# Ap2b1 (AP-2 complex subunit beta) in Mus musculus (entries 1 to 263 of 527)

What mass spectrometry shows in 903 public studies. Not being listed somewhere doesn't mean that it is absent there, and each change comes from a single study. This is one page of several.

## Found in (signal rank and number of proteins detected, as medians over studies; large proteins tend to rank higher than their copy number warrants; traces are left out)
- prefrontal cortex: rank 52 of 5600 (4 studies, 43 to 110)
- thalamus: rank 59 of 5200 (2 studies, 48 to 70)
- mixed forebrain culture: rank 50 of 3300 (1 study)
- ventral tegmental area: rank 59 of 3200 (1 study)
- olfactory bulb: rank 63 of 3600 (3 studies, 41 to 350)
- hippocampal graft (Homo sapiens with Mus musculus): rank 94 of 7600 (1 study)
- medial prefrontal cortex: rank 56 of 2400 (1 study)
- circle of Willis: rank 80 of 4000 (1 study)
- cerebral cortex: rank 85 of 4400 (16 studies, middle half 72 to 160)
- striatum: rank 93 of 4700 (11 studies, middle half 68 to 160)
- hippocampus: rank 92 of 4000 (48 studies, middle half 67 to 150)
- hippocampal slice culture: rank 64 of 1800 (1 study)
- glomerular endothelial cells: rank 100 of 4000 (1 study)
- primary neurons: rank 110 of 5000 (2 studies, 100 to 120)
- caudate putamen: rank 62 of 1500 (1 study)
- B16 cells: rank 130 of 5600 (1 study)
- cortico-hippocampal neurons: rank 110 of 3800 (1 study)
- cortical neurons (Mus musculus with West Nile virus): rank 130 of 4800 (1 study)
- cortex: rank 93 of 2500 (5 studies, 21 to 240)
- brain: rank 120 of 4400 (47 studies, middle half 74 to 200)
- cultured hippocampal neurons: rank 120 of 4400 (1 study)
- corpus callosum: rank 140 of 5100 (2 studies, 110 to 170)
- skin fibroblasts: rank 140 of 5400 (1 study)
- medial forebrain bundle: rank 81 of 1500 (1 study)
- cortical cultures (Mus musculus with Human alphaherpesvirus 1): rank 140 of 4100 (1 study)
- ventral mesencephalon: rank 83 of 1500 (1 study)
- spinal cord neural stem cells: rank 160 of 5400 (1 study)
- cortical neurons: rank 160 of 4900 (9 studies, middle half 130 to 310)
- mesangial cells: rank 130 of 3500 (1 study)
- hippocampal neurons: rank 200 of 7300 (2 studies, 180 to 210)
- cortical cultures: rank 150 of 4200 (1 study)
- motor cortex: rank 110 of 2100 (1 study)
- spinal cord stem cell cultures: rank 170 of 4900 (1 study)
- LLC cells: rank 180 of 5500 (1 study)
- TtT/GF cells: rank 120 of 2000 (1 study)
- podocytes: rank 190 of 5500 (2 studies, 96 to 290)
- iKras PDAC cells: rank 190 of 5100 (1 study)
- nucleus accumbens: rank 110 of 1700 (4 studies, 33 to 180)
- lung fibroblasts: rank 230 of 7100 (1 study)
- kidney glomerulus: rank 260 of 8800 (1 study)
- E0771 cells: rank 220 of 6000 (1 study)
- frontal cortex: rank 190 of 4200 (3 studies, 30 to 220)
- spermatocytes: rank 250 of 7000 (1 study)
- pericytes: rank 220 of 5000 (1 study)
- lung tumor: rank 220 of 5000 (2 studies, 170 to 260)
- midbrain: rank 220 of 5100 (1 study)
- glomeruli: rank 310 of 9700 (1 study)
- ML-1 cells: rank 270 of 7000 (1 study)
- kidney medullary cells: rank 210 of 4200 (1 study)
- hypothalamus: rank 210 of 3900 (9 studies, middle half 120 to 340)
- liver endothelial cells: rank 220 of 4100 (1 study)
- hippocampal CA pyramidal cell layer: rank 210 of 3800 (1 study)
- cerebral microvessels: rank 170 of 2300 (1 study)
- brainstem: rank 260 of 5000 (2 studies, 220 to 300)
- cerebellum: rank 240 of 3500 (12 studies, middle half 190 to 340)
- NCU10K cells: rank 240 of 3600 (1 study)
- neocortex: rank 290 of 5100 (1 study)
- dentate gyrus granule cell layer: rank 250 of 3700 (1 study)
- hepatocellular carcinoma tumor: rank 140 of 1100 (1 study)
- bone marrow neutrophils: rank 270 of 4000 (3 studies, 200 to 780)
- hepatoma cells: rank 410 of 8600 (1 study)
- activated splenocytes: rank 320 of 5000 (1 study)
- suprachiasmatic nucleus: rank 180 of 1500 (1 study)
- dentate gyrus: rank 280 of 3800 (2 studies, 140 to 420)
- peritoneal mast cells: rank 310 of 4700 (1 study)
- spinal cord: rank 260 of 3300 (6 studies, 150 to 350)
- peritoneal exudate cells: rank 320 of 4700 (1 study)
- blood basophils: rank 290 of 3700 (1 study)
- diaphragm: rank 380 of 6100 (1 study)
- testis: rank 350 of 5200 (9 studies, middle half 210 to 540)
- lung: rank 350 of 5000 (21 studies, middle half 230 to 590)
- bEnd.3 cells: rank 370 of 5300 (2 studies, 210 to 530)
- embryo head: rank 440 of 7400 (1 study)
- back skin: rank 310 of 3600 (1 study)
- splenic red pulp macrophages: rank 420 of 6400 (1 study)
- head: rank 400 of 5800 (1 study)
- liver sinusoidal endothelial cells: rank 420 of 6500 (1 study)
- forepaw: rank 320 of 3500 (1 study)
- lymph node fibroblastic reticular cells: rank 290 of 2800 (1 study)
- forebrain excitatory neurons: rank 380 of 4700 (1 study)
- neural retina: rank 440 of 6200 (2 studies, 320 to 560)
- peritoneal macrophages: rank 460 of 6800 (1 study)
- reticulocytes: rank 260 of 2000 (1 study)
- forebrain: rank 390 of 4700 (2 studies, 160 to 630)
- KPK cells: rank 350 of 3700 (1 study)
- C2C12 cells: rank 500 of 7200 (1 study)
- nucleus pulposus: rank 380 of 4300 (1 study)
- preosteoclasts: rank 440 of 5600 (1 study)
- LM3 cells: rank 450 of 5800 (1 study)
- ovary: rank 490 of 6900 (2 studies, 360 to 620)
- thoracic aorta: rank 530 of 7900 (1 study)
- tenocytes: rank 470 of 6200 (1 study)
- intestine: rank 470 of 6000 (4 studies, 200 to 1100)
- mIMCD-3 cells: rank 430 of 5100 (2 studies, 400 to 460)
- lung neutrophils: rank 390 of 4000 (2 studies, 170 to 600)
- cytotoxic T cells: rank 500 of 6600 (5 studies, 410 to 510)
- alveolar macrophages: rank 390 of 4000 (1 study)
- back skin dermis: rank 270 of 1900 (1 study)
- fibroblasts: rank 500 of 6400 (2 studies, 500 to 510)
- NIH-3T3 cells: rank 440 of 4900 (7 studies, 260 to 1700)
- spermatogonia: rank 490 of 5900 (2 studies, 430 to 560)
- MPC3 cells: rank 330 of 2500 (1 study)
- spinal cord macrophages: rank 600 of 8400 (1 study)
- reprogrammed hepatocytes: rank 410 of 3800 (1 study)
- somites: rank 570 of 7500 (1 study)
- cultured microglia: rank 550 of 7000 (1 study)
- round spermatids: rank 510 of 6100 (2 studies, 340 to 690)
- bone marrow pro/pre-B cells: rank 430 of 4200 (1 study)
- neural stem cells: rank 400 of 3600 (4 studies, 110 to 820)
- retina: rank 370 of 3100 (15 studies, middle half 290 to 560)
- bone marrow inflammatory monocytes: rank 560 of 6700 (1 study)
- neuroblastoma tumor: rank 620 of 8200 (2 studies, 550 to 690)
- ear dermis: rank 310 of 2000 (1 study)
- astrocytes: rank 570 of 6800 (2 studies, 410 to 730)
- RAW264.7 cells (Mus musculus with Streptococcus suis): rank 370 of 2800 (1 study)
- MEF cells: rank 500 of 5100 (1 study)
- embryo: rank 510 of 5400 (2 studies, 370 to 650)
- tail tendon: rank 340 of 2300 (1 study)
- gastruloids: rank 500 of 5000 (1 study)
- cortical thymic epithelial cells: rank 380 of 2900 (1 study)
- anterior presomitic mesoderm: rank 620 of 7500 (1 study)
- activated CD4+ T cells: rank 480 of 4600 (2 studies, 430 to 540)
- pancreatic cancer organoids: rank 510 of 5100 (1 study)
- KP-1 cells: rank 440 of 3600 (1 study)
- bone marrow-derived macrophages: rank 430 of 3600 (13 studies, middle half 320 to 500)
- cortical projection neurons: rank 280 of 1400 (1 study)
- colon epithelium (Mus musculus with Citrobacter rodentium): rank 590 of 6300 (1 study)
- neural progenitor cells: rank 510 of 4600 (2 studies, 310 to 710)
- bone marrow monocytes: rank 480 of 4100 (1 study)
- cecum: rank 490 of 4200 (1 study)
- muscle satellite cells: rank 390 of 2700 (1 study)
- Y1 cells: rank 440 of 3400 (1 study)
- embryonic cerebral cortex: rank 590 of 6200 (2 studies, 310 to 880)
- Th2 cells: rank 640 of 7200 (2 studies, 610 to 670)
- sciatic nerve: rank 560 of 5500 (6 studies, 120 to 1100)
- gonadal white adipocytes: rank 680 of 7600 (1 study)
- ileum: rank 480 of 3800 (2 studies, 280 to 680)
- RIL-175 cells: rank 340 of 1900 (1 study)
- IMG microglial cells: rank 700 of 7700 (2 studies, 630 to 770)
- dorsal root ganglion macrophages: rank 340 of 1900 (1 study)
- spleen: rank 650 of 6600 (11 studies, middle half 610 to 880)
- colon (Mus musculus with Citrobacter rodentium): rank 560 of 4700 (1 study)
- aorta: rank 480 of 3600 (5 studies, 370 to 730)
- B16-F10 cells: rank 700 of 7400 (1 study)
- calvarial osteoblasts: rank 570 of 4800 (1 study)
- dorsal root ganglion: rank 730 of 7900 (3 studies, 200 to 780)
- brain endothelial cells: rank 460 of 3100 (7 studies, 66 to 650)
- bone marrow-derived dendritic cells (Mus musculus with Murine coronavirus): rank 420 of 2600 (1 study)
- synovial fluid: rank 380 of 2000 (1 study)
- naive CD8+ T cells: rank 590 of 4700 (2 studies, 510 to 660)
- intestinal epithelial cells: rank 730 of 7300 (1 study)
- embryonic fibroblasts: rank 600 of 4800 (26 studies, middle half 320 to 830)
- hepatocytes: rank 610 of 4900 (4 studies, 450 to 1000)
- colon epithelial cells: rank 590 of 4700 (5 studies, 390 to 1000)
- jejunum: rank 580 of 4500 (4 studies, 130 to 890)
- blood progenitor cells: rank 790 of 8300 (1 study)
- alveolar type 2 cells: rank 530 of 3700 (1 study)
- posterior presomitic mesoderm: rank 750 of 7400 (1 study)
- adipose tissue: rank 710 of 6500 (1 study)
- peripheral nerve: rank 480 of 2900 (1 study)
- activated T cells: rank 420 of 2300 (1 study)
- AML12 cells: rank 560 of 4100 (3 studies, 470 to 640)
- microglia: rank 660 of 5600 (10 studies, middle half 480 to 840)
- pluripotent stem cells: rank 750 of 7000 (1 study)
- lung adenocarcinoma cells: rank 680 of 5500 (1 study)
- epididymal white adipose tissue: rank 650 of 4800 (5 studies, 180 to 1400)
- MutuDC cells: rank 760 of 6400 (1 study)
- macrophages: rank 700 of 5500 (2 studies, 670 to 730)
- aortic root: rank 470 of 2400 (1 study)
- Purkinje cells: rank 490 of 2600 (1 study)
- proximal colon: rank 740 of 5900 (1 study)
- pulmonary artery smooth muscle cells: rank 450 of 2200 (1 study)
- CD8+ T cells: rank 780 of 6500 (15 studies, middle half 660 to 970)
- BV-2 cells: rank 760 of 6000 (5 studies, 360 to 1400)
- lens: rank 540 of 3100 (2 studies, 390 to 690)
- small intestine epithelium: rank 640 of 4200 (2 studies, 600 to 680)
- thymus: rank 880 of 7800 (3 studies, 650 to 1000)
- γδT17 cells: rank 770 of 6100 (1 study)
- bone marrow: rank 660 of 4400 (4 studies, 530 to 820)
- distal colon: rank 780 of 6000 (1 study)
- MII oocytes: rank 720 of 5200 (3 studies, 540 to 790)
- embryonic stem cells: rank 710 of 4900 (26 studies, middle half 500 to 910)
- cochlea: rank 360 of 1300 (1 study)
- pancreatic islets: rank 760 of 5500 (7 studies, 470 to 1200)
- blastocyst: rank 670 of 4300 (4 studies, 370 to 1000)
- MIN6 cells: rank 770 of 5600 (2 studies, 460 to 1100)
- Pfa1 cells: rank 670 of 4100 (1 study)
- glomerulus: rank 680 of 4100 (4 studies, 210 to 1400)
- late 2-cell embryo: rank 760 of 5200 (2 studies, 580 to 940)
- cortical astrocytes: rank 660 of 3900 (2 studies, 210 to 1100)
- leukemia stem cells: rank 830 of 6100 (2 studies, 820 to 830)
- Hoxb8-derived macrophages: rank 770 of 5100 (2 studies, 620 to 920)
- monocytic MDSCs: rank 460 of 1900 (1 study)
- type II pneumocytes: rank 430 of 1600 (1 study)
- naive CD4+ T cells: rank 520 of 2300 (2 studies, 460 to 580)
- activated B cells: rank 950 of 7800 (2 studies, 730 to 1200)
- kidney: rank 780 of 5100 (27 studies, middle half 500 to 920)
- retinal progenitor cells: rank 750 of 4700 (1 study)
- CLU177 cells: rank 710 of 4100 (1 study)
- late 1-cell embryo: rank 800 of 5200 (2 studies, 590 to 1000)
- bone marrow-derived dendritic cells: rank 590 of 2900 (2 studies, 420 to 760)
- J774A.1 cells: rank 850 of 5900 (1 study)
- small intestine: rank 870 of 6000 (2 studies, 440 to 1300)
- liver-recruited macrophages: rank 770 of 4600 (1 study)
- GT1-7 cells: rank 700 of 3700 (1 study)
- hematopoietic stem cells: rank 460 of 1500 (3 studies, 360 to 750)
- pancreatic cancer cells: rank 990 of 7100 (1 study)
- muscle: rank 700 of 3500 (2 studies, 230 to 1200)
- T cells: rank 840 of 5100 (4 studies, 190 to 1100)
- fetal liver HSPCs: rank 730 of 3800 (1 study)
- skin: rank 610 of 2600 (4 studies, 490 to 860)
- tendon: rank 650 of 3000 (2 studies, 440 to 850)
- cancer-associated fibroblasts: rank 880 of 5500 (1 study)
- muscle stem cells: rank 910 of 5900 (2 studies, 670 to 1200)
- lymph node T cells: rank 1000 of 7000 (1 study)
- cerebrospinal fluid: rank 460 of 1500 (6 studies, 300 to 760)
- cardiac endothelial cells: rank 560 of 2100 (1 study)
- middle cerebral artery: rank 400 of 1100 (1 study)
- AML cells: rank 920 of 5600 (1 study)
- lineage-negative bone marrow cells: rank 790 of 4000 (1 study)
- osteoclasts: rank 730 of 3400 (1 study)
- immortalized macrophages: rank 890 of 4900 (1 study)
- kidney (Mus musculus with Mouse kidney parvovirus): rank 590 of 2100 (1 study)
- cornea: rank 430 of 1100 (1 study)
- primary myoblasts: rank 920 of 5000 (2 studies, 590 to 1300)
- RAW264.7 cells: rank 900 of 4900 (5 studies, 380 to 1000)
- stomach: rank 1100 of 7700 (3 studies, 640 to 1300)
- liver: rank 900 of 4800 (89 studies, middle half 720 to 1100)
- spleen B cells: rank 1000 of 5900 (2 studies, 960 to 1000)
- colon: rank 770 of 3400 (11 studies, middle half 670 to 850)
- granulosa cells: rank 750 of 3200 (1 study)
- superior mesenteric artery: rank 660 of 2400 (1 study)
- natural killer cells: rank 900 of 4600 (2 studies, 720 to 1100)
- oocytes: rank 610 of 2000 (7 studies, 150 to 1100)
- aortic arch: rank 600 of 1900 (2 studies, 340 to 860)
- 3T3-L1 adipocytes: rank 740 of 3000 (1 study)
- right atrium: rank 1000 of 5500 (2 studies, 720 to 1300)
- subcutaneous white adipose tissue: rank 1100 of 6100 (3 studies, 810 to 1200)
- bone marrow-derived macrophages (Mus musculus with Mycobacterium avium): rank 640 of 2100 (1 study)
- cortical GFP-negative cells: rank 860 of 3900 (2 studies, 840 to 890)
- lens fiber cells: rank 660 of 2300 (1 study)
- small mesenteric artery: rank 460 of 1100 (1 study)
- BMA3.1A7 cells: rank 1000 of 5500 (1 study)
- subcutaneous adipose tissue: rank 1100 of 6200 (2 studies)
- T-cell blasts: rank 900 of 4100 (1 study)
- gastric epithelial cells: rank 930 of 4400 (1 study)
- cardiac outflow tract: rank 1100 of 6200 (1 study)
- large intestine: rank 1200 of 7300 (1 study)
- muscle-tendon junction: rank 830 of 3400 (1 study)
- kidney tubules: rank 1100 of 6100 (2 studies, 890 to 1300)
- mast cells: rank 1200 of 6600 (1 study)
- B cells: rank 1100 of 6000 (3 studies, 560 to 1700)
- gonadal adipose tissue: rank 1200 of 6400 (1 study)
- paw skin: rank 1200 of 6900 (2 studies, 990 to 1500)
- lung tumor-derived cells: rank 630 of 1800 (1 study)
- pancreatic epithelial cells: rank 1100 of 5400 (1 study)
- lacrimal gland: rank 570 of 1500 (1 study)
- cecal submucosal edema: rank 680 of 2100 (1 study)
- CD4+ T cells: rank 1200 of 6100 (9 studies, middle half 840 to 1400)
- intestinal organoids: rank 1000 of 4600 (3 studies, 510 to 1100)
- EpH4 cells: rank 640 of 1800 (1 study)
- CT26 cells: rank 700 of 2100 (1 study)
- left atrium: rank 1100 of 5300 (2 studies, 760 to 1500)